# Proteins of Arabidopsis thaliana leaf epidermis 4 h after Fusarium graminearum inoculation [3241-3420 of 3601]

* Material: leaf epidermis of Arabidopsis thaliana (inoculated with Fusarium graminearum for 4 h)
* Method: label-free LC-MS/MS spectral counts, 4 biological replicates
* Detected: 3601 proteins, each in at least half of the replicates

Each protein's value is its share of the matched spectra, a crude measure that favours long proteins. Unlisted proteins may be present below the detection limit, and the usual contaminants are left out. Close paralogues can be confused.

| Rank | Symbol | Protein name | Amount (ppm) | Found in |
| --- | --- | --- | --- | --- |
| 3241 | At5g45160 | Protein ROOT HAIR DEFECTIVE 3 homolog 2 | 41 | 4/4 |
| 3242 | PVA13 | Vesicle-associated protein 1-3 | 41 | 4/4 |
| 3243 | CYP21-4 | Peptidyl-prolyl cis-trans isomerase CYP21-4 | 41 | 3/4 |
| 3244 | CPSF73-I | Cleavage and polyadenylation specificity factor subunit 3-I | 41 | 4/4 |
| 3245 | At5g35180 | Protein of unknown function (DUF1336) | 41 | 4/4 |
| 3246 | At3g18580 | Nucleic acid-binding, OB-fold-like protein | 41 | 3/4 |
| 3247 | IQD31 | Protein IQ-DOMAIN 31 | 41 | 3/4 |
| 3248 | At1g44920 | unknown protein | 41 | 4/4 |
| 3249 | At1g26550 | FKBP-like peptidyl-prolyl cis-trans isomerase family protein | 41 | 3/4 |
| 3250 | At5g49980 | Transport inhibitor response 1-like protein | 41 | 4/4 |
| 3251 | At5g58640 | Selenoprotein, Rdx type | 41 | 4/4 |
| 3252 | VIP3 | WD repeat-containing protein VIP3 | 41 | 3/4 |
| 3253 | At5g65250 | unknown protein | 41 | 3/4 |
| 3254 | PMK | Phosphomevalonate kinase, peroxisomal | 41 | 3/4 |
| 3255 | WHY1 | Single-stranded DNA-binding protein WHY1, chloroplastic | 41 | 3/4 |
| 3256 | CUL3A | Cullin-3A | 41 | 3/4 |
| 3257 | RCE1 | NEDD8-conjugating enzyme Ubc12 | 41 | 4/4 |
| 3258 | At5g41870 | Pectin lyase-like superfamily protein | 41 | 3/4 |
| 3259 | At5g37475 | Translation initiation factor eIF3 subunit | 41 | 3/4 |
| 3260 | ABCC4 | ABC transporter C family member 4 | 41 | 3/4 |
| 3261 | At4g18250 | receptor serine/threonine kinase, putative | 41 | 3/4 |
| 3262 | ATTI1 | Defensin-like protein 195 | 41 | 3/4 |
| 3263 | GBSS1 | Granule-bound starch synthase 1, chloroplastic/amyloplastic | 41 | 4/4 |
| 3264 | At5g51840 | unknown protein | 41 | 4/4 |
| 3265 | At5g45490 | Probable disease resistance protein At5g45490 | 41 | 4/4 |
| 3266 | At2g44790 | Uclacyanin-2 | 41 | 4/4 |
| 3267 | At5g48490 | Bifunctional inhibitor/lipid-transfer protein/seed storage 2S albumin superfamily protein | 41 | 4/4 |
| 3268 | P4H10 | Probable prolyl 4-hydroxylase 10 | 41 | 4/4 |
| 3269 | IPK2b | Inositol polyphosphate multikinase beta | 41 | 3/4 |
| 3270 | CCD4 | Probable carotenoid cleavage dioxygenase 4, chloroplastic | 41 | 3/4 |
| 3271 | At4g34150 | Calcium-dependent lipid-binding (CaLB domain) family protein | 41 | 4/4 |
| 3272 | KOC1 | Protein KINASE OF THE OUTER CHLOROPLAST MEMBRANE 1 | 41 | 4/4 |
| 3273 | CAT9 | Cationic amino acid transporter 9, chloroplastic | 41 | 4/4 |
| 3274 | UBC27 | Ubiquitin-conjugating enzyme E2 27 | 41 | 4/4 |
| 3275 | At1g06620 | 1-aminocyclopropane-1-carboxylate oxidase homolog 1 | 41 | 3/4 |
| 3276 | FAD6 | Omega-6 fatty acid desaturase, chloroplastic | 41 | 4/4 |
| 3277 | At5g22120 | unknown protein | 41 | 4/4 |
| 3278 | LARP1A | La-related protein 1A | 41 | 4/4 |
| 3279 | At4g31790 | Probable diphthine methyl ester synthase | 41 | 4/4 |
| 3280 | At5g55860 | WEB family protein At5g55860 | 41 | 4/4 |
| 3281 | At5g35680 | Nucleic acid-binding, OB-fold-like protein | 41 | 3/4 |
| 3282 | GSDA | Guanosine deaminase | 41 | 4/4 |
| 3283 | At5g27450 | Mevalonate kinase | 41 | 4/4 |
| 3284 | MBF1A | Multiprotein-bridging factor 1a | 41 | 4/4 |
| 3285 | PAD2 | Proteasome subunit alpha type-7-B | 41 | 4/4 |
| 3286 | At1g09390 | GDSL esterase/lipase At1g09390 | 41 | 3/4 |
| 3287 | At5g13720 | Uncharacterized protein At5g13720 | 41 | 3/4 |
| 3288 | At5g10460 | Haloacid dehalogenase-like hydrolase (HAD) superfamily protein | 41 | 3/4 |
| 3289 | At2g34930 | disease resistance family protein / LRR family protein | 41 | 4/4 |
| 3290 | At5g14240 | Thioredoxin superfamily protein | 41 | 4/4 |
| 3291 | 4CLL9 | 4-coumarate--CoA ligase-like 9 | 41 | 3/4 |
| 3292 | HISN3 | 1-(5-phosphoribosyl)-5-[(5-phosphoribosylamino)methylideneamino] imidazole-4-carboxamide isomerase HISN3, chloroplastic | 41 | 4/4 |
| 3293 | At5g08160 | serine/threonine protein kinase 3 | 41 | 4/4 |
| 3294 | At2g33220 | NADH dehydrogenase [ubiquinone] 1 alpha subcomplex subunit 13-B | 41 | 4/4 |
| 3295 | GRP3 | Glycine-rich protein 3 | 41 | 4/4 |
| 3296 | At4g12300 | cytochrome P450, family 706, subfamily A, polypeptide 4 | 41 | 4/4 |
| 3297 | VPS36 | Vacuolar protein sorting-associated protein 36 | 41 | 4/4 |
| 3298 | COPT5 | Copper transporter 5 | 41 | 4/4 |
| 3299 | PLT5 | Polyol transporter 5 | 41 | 3/4 |
| 3300 | SGPP | Haloacid dehalogenase-like hydrolase domain-containing protein Sgpp | 41 | 3/4 |
| 3301 | RPS11C | Small ribosomal subunit protein uS17x | 41 | 4/4 |
| 3302 | At2g39630 | Nucleotide-diphospho-sugar transferases superfamily protein | 41 | 4/4 |
| 3303 | P58IPK | DnaJ protein P58IPK homolog | 41 | 4/4 |
| 3304 | REM1.4 | Remorin 1.4 | 41 | 4/4 |
| 3305 | RPL28 | Large ribosomal subunit protein bL28c | 41 | 4/4 |
| 3306 | ESP1 | Separase | 41 | 3/4 |
| 3307 | At1g71480 | Nuclear transport factor 2 (NTF2) family protein | 41 | 4/4 |
| 3308 | GRXC5 | Glutaredoxin-C5, chloroplastic | 41 | 3/4 |
| 3309 | At5g12240 | unknown protein | 41 | 4/4 |
| 3310 | RNJ | Ribonuclease J | 41 | 4/4 |
| 3311 | VPS20.1 | Vacuolar protein sorting-associated protein 20 homolog 1 | 41 | 4/4 |
| 3312 | At2g27290 | Protein of unknown function (DUF1279) | 41 | 4/4 |
| 3313 | At2g28430 | unknown protein | 41 | 4/4 |
| 3314 | At4g39420 | unknown protein | 41 | 4/4 |
| 3315 | ALA11 | Probable phospholipid-transporting ATPase 11 | 41 | 4/4 |
| 3316 | SCPL11 | Serine carboxypeptidase-like 11 | 41 | 4/4 |
| 3317 | U2B'' | U2 small nuclear ribonucleoprotein B'' | 41 | 4/4 |
| 3318 | At1g14210 | Ribonuclease T2 family protein | 41 | 4/4 |
| 3319 | At1g12800 | Nucleic acid-binding, OB-fold-like protein | 41 | 4/4 |
| 3320 | At5g59470 | Mannose-P-dolichol utilization defect 1 protein homolog 1 | 41 | 3/4 |
| 3321 | PABN1 | Polyadenylate-binding protein 1 | 41 | 4/4 |
| 3322 | PLR1 | Pyridoxal reductase, chloroplastic | 41 | 4/4 |
| 3323 | RIBA3 | Monofunctional riboflavin biosynthesis protein RIBA 3, chloroplastic | 41 | 3/4 |
| 3324 | At5g57040 | Lactoylglutathione lyase / glyoxalase I family protein | 41 | 3/4 |
| 3325 | At5g42470 | BRISC and BRCA1-A complex member 2 | 41 | 3/4 |
| 3326 | ACBP2 | Acyl-CoA-binding domain-containing protein 2 | 41 | 4/4 |
| 3327 | ALA1 | Phospholipid-transporting ATPase 1 | 41 | 3/4 |
| 3328 | GPP1 | (DL)-glycerol-3-phosphatase 1, mitochondrial | 41 | 3/4 |
| 3329 | PDX2 | Probable pyridoxal 5'-phosphate synthase subunit PDX2 | 41 | 4/4 |
| 3330 | At5g19370 | Rhodanese-like/PpiC domain-containing protein 12, chloroplastic | 41 | 4/4 |
| 3331 | At5g12110 | Elongation factor 1-beta 1 | 41 | 4/4 |
| 3332 | FDC2 | Ferredoxin C 2, chloroplastic | 41 | 3/4 |
| 3333 | ALDH3H1 | Aldehyde dehydrogenase family 3 member H1 | 41 | 3/4 |
| 3334 | CYSD1 | Bifunctional L-3-cyanoalanine synthase/cysteine synthase D1 | 41 | 3/4 |
| 3335 | SMD3B | Small nuclear ribonucleoprotein SmD3b | 41 | 3/4 |
| 3336 | DHNAT1 | 1,4-dihydroxy-2-naphthoyl-CoA thioesterase 1 | 41 | 3/4 |
| 3337 | At2g38710 | Uncharacterized protein At2g38710 | 41 | 3/4 |
| 3338 | At1g55160 | unknown protein | 41 | 3/4 |
| 3339 | FLOT1 | Flotillin-like protein 1 | 41 | 3/4 |
| 3340 | RPL22C | Large ribosomal subunit protein eL22y | 41 | 3/4 |
| 3341 | At5g66470 | GTPase ERA-like, chloroplastic | 41 | 3/4 |
| 3342 | MED15A | Mediator of RNA polymerase II transcription subunit 15a | 41 | 3/4 |
| 3343 | At2g19680 | Mitochondrial ATP synthase subunit G protein | 41 | 3/4 |
| 3344 | At5g17670 | alpha/beta-Hydrolases superfamily protein | 41 | 3/4 |
| 3345 | SCYL2B | SCY1-like protein 2 B | 41 | 3/4 |
| 3346 | PECT1 | Ethanolamine-phosphate cytidylyltransferase | 41 | 3/4 |
| 3347 | TYRAAT2 | Arogenate dehydrogenase 2, chloroplastic | 41 | 3/4 |
| 3348 | At4g05400 | copper ion binding | 41 | 3/4 |
| 3349 | ABI1 | Protein phosphatase 2C 56 | 41 | 3/4 |
| 3350 | At4g05090 | Putative 3'(2'),5'-bisphosphate nucleotidase, mitochondrial | 41 | 3/4 |
| 3351 | At5g65950 | FUNCTIONS IN: molecular_function unknown | 41 | 3/4 |
| 3352 | BGLU44 | Beta-glucosidase 44 | 41 | 3/4 |
| 3353 | MSL1 | Mechanosensitive ion channel protein 1, mitochondrial | 41 | 3/4 |
| 3354 | SAR1A | Small COPII coat GTPase SAR1A | 41 | 3/4 |
| 3355 | BAM5 | Beta-amylase 5 | 41 | 3/4 |
| 3356 | LIP2 | Octanoyltransferase LIP2, mitochondrial | 41 | 3/4 |
| 3357 | CCS | Copper chaperone for superoxide dismutase, chloroplastic/cytosolic | 41 | 3/4 |
| 3358 | At5g14170 | SWI/SNF complex component SNF12 homolog | 41 | 3/4 |
| 3359 | TCP22 | Transcription factor TCP22 | 41 | 3/4 |
| 3360 | UGLYAH | (S)-ureidoglycine aminohydrolase | 41 | 3/4 |
| 3361 | At5g10050 | NAD(P)-binding Rossmann-fold superfamily protein | 41 | 3/4 |
| 3362 | SCP2 | Sterol carrier protein 2 | 41 | 3/4 |
| 3363 | At4g05150 | Octicosapeptide/Phox/Bem1p family protein | 41 | 3/4 |
| 3364 | GSTF3 | Glutathione S-transferase F3 | 41 | 3/4 |
| 3365 | At1g14910 | Putative clathrin assembly protein At1g14910 | 41 | 3/4 |
| 3366 | At1g06900 | Nardilysin-like | 41 | 3/4 |
| 3367 | At5g14540 | Protein of unknown function (DUF1421) | 41 | 3/4 |
| 3368 | At1g28580 | GDSL esterase/lipase At1g28580 | 41 | 3/4 |
| 3369 | I-2 | Protein phosphatase inhibitor 2 | 41 | 3/4 |
| 3370 | ABCG18 | ABC transporter G family member 18 | 40 | 2/4 |
| 3371 | At3g46220 | E3 UFM1-protein ligase 1 homolog | 40 | 2/4 |
| 3372 | TMN2 | Transmembrane 9 superfamily member 2 | 40 | 2/4 |
| 3373 | SAC9 | Probable phosphoinositide phosphatase SAC9 | 40 | 2/4 |
| 3374 | At2g41490 | UDP-glcnac-adolichol phosphate glcnac-1-p-transferase | 40 | 2/4 |
| 3375 | VHA-E3 | V-type proton ATPase subunit E3 | 40 | 2/4 |
| 3376 | At5g64380 | Inositol monophosphatase family protein | 40 | 2/4 |
| 3377 | ATG3 | Autophagy-related protein 3 | 40 | 2/4 |
| 3378 | CBL3 | Calcineurin B-like protein 3 | 40 | 2/4 |
| 3379 | SRK2G | Serine/threonine-protein kinase SRK2G | 40 | 2/4 |
| 3380 | SCPL46 | Serine carboxypeptidase-like 46 | 40 | 2/4 |
| 3381 | ERDJ3B | DnaJ protein ERDJ3B | 40 | 3/4 |
| 3382 | SYCO | Cysteine--tRNA ligase, chloroplastic/mitochondrial | 40 | 3/4 |
| 3383 | At3g22290 | Endoplasmic reticulum vesicle transporter protein | 40 | 3/4 |
| 3384 | ZFN1 | Zinc finger CCCH domain-containing protein 33 | 40 | 3/4 |
| 3385 | HP30-2 | Chloroplastic import inner membrane translocase subunit HP30-2 | 40 | 3/4 |
| 3386 | At1g71780 | unknown protein | 40 | 3/4 |
| 3387 | SPX2 | SPX domain-containing protein 2 | 40 | 3/4 |
| 3388 | At2g18770 | P-loop containing nucleoside triphosphate hydrolases superfamily protein | 40 | 3/4 |
| 3389 | At4g25940 | Putative clathrin assembly protein At4g25940 | 40 | 3/4 |
| 3390 | TPR1 | Topless-related protein 1 | 40 | 3/4 |
| 3391 | At2g02400 | NAD(P)-binding Rossmann-fold superfamily protein | 40 | 3/4 |
| 3392 | RPL14A | Large ribosomal subunit protein eL14z | 40 | 3/4 |
| 3393 | JMJ21 | Lysine-specific demethylase JMJ21 | 40 | 3/4 |
| 3394 | SRF7 | Protein STRUBBELIG-RECEPTOR FAMILY 7 | 40 | 3/4 |
| 3395 | CLPF | Clp protease adapter protein ClpF, chloroplastic | 40 | 3/4 |
| 3396 | At1g51560 | Pyridoxamine 5'-phosphate oxidase family protein | 40 | 3/4 |
| 3397 | At3g11930 | Adenine nucleotide alpha hydrolases-like superfamily protein | 40 | 3/4 |
| 3398 | UGT84A4 | UDP-glycosyltransferase 84A4 | 40 | 3/4 |
| 3399 | COQ3 | Ubiquinone biosynthesis O-methyltransferase, mitochondrial | 40 | 3/4 |
| 3400 | CCT6B | T-complex protein 1 subunit zeta 2 | 40 | 3/4 |
| 3401 | At2g04940 | scramblase-related | 40 | 3/4 |
| 3402 | At5g27390 | Mog1/PsbP/DUF1795-like photosystem II reaction center PsbP family protein | 40 | 3/4 |
| 3403 | At4g14360 | Probable methyltransferase PMT3 | 40 | 3/4 |
| 3404 | PEX11B | Peroxisomal membrane protein 11B | 40 | 3/4 |
| 3405 | PPD5 | PsbP domain-containing protein 5, chloroplastic | 40 | 3/4 |
| 3406 | At1g76020 | Thioredoxin superfamily protein | 40 | 3/4 |
| 3407 | SUGTL4 | Sugar transporter ERD6-like 1 | 40 | 3/4 |
| 3408 | GASA1 | Gibberellin-regulated protein 1 | 40 | 3/4 |
| 3409 | CRK14 | Cysteine-rich receptor-like protein kinase 14 | 40 | 3/4 |
| 3410 | PRP19A | Pre-mRNA-processing factor 19 homolog 1 | 40 | 3/4 |
| 3411 | VPS39 | Vacuolar sorting protein 39 | 40 | 3/4 |
| 3412 | At4g09750 | NAD(P)-binding Rossmann-fold superfamily protein | 40 | 3/4 |
| 3413 | DER1 | Derlin-1 | 40 | 3/4 |
| 3414 | CXE8 | Probable carboxylesterase 8 | 40 | 3/4 |
| 3415 | At3g49140 | Uncharacterized protein At3g49140 | 40 | 3/4 |
| 3416 | RNS1 | Ribonuclease 1 | 40 | 3/4 |
| 3417 | ACA8 | Calcium-transporting ATPase 8, plasma membrane-type | 40 | 3/4 |
| 3418 | At5g13360 | Auxin-responsive GH3 family protein | 40 | 3/4 |
| 3419 | FMOGS-OX4 | Flavin-containing monooxygenase FMO GS-OX4 | 40 | 3/4 |
| 3420 | ALY1 | THO complex subunit 4A | 40 | 3/4 |